## Folate species in human K562 cells after six days in low-folate medium

Human K562 erythroleukemia cells were grown for six days in medium with 100 nM folic acid and compared with cells kept in 2,000 nM folic acid, with all cultures harvested on the same day. This mild folate restriction was used to model the folate deficiency that causes megaloblastic anemia. Polyglutamate tails were removed before measurement, so each folate form is measured across all chain lengths.

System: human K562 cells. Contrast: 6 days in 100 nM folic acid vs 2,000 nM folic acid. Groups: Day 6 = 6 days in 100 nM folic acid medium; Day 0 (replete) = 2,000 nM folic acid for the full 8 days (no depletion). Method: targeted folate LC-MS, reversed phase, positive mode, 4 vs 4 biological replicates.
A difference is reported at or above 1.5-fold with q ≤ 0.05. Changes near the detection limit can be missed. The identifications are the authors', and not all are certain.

Of 6 compounds tested, none was higher and 5 lower in “Day 6” than in “Day 0 (replete)”.

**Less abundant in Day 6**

| compound | fold | replicates agreeing |
| --- | --- | --- |
| Folic acid | 6.7× | 4/4 |
| 5-Methyltetrahydrofolate | 4.8× | 4/4 |
| 5,10-Methylenetetrahydrofolate | 2.7× | 4/4 |
| 10-Formyltetrahydrofolate | 2.4× | 4/4 |
| Tetrahydrofolate | 2.3× | 4/4 |

Four reduced folate forms, including the one-carbon donors 5,10-methylene- and 10-formyltetrahydrofolate, fell roughly two- to fivefold alongside folic acid. Reduced supply of these cofactors is expected to limit purine and thymidylate synthesis.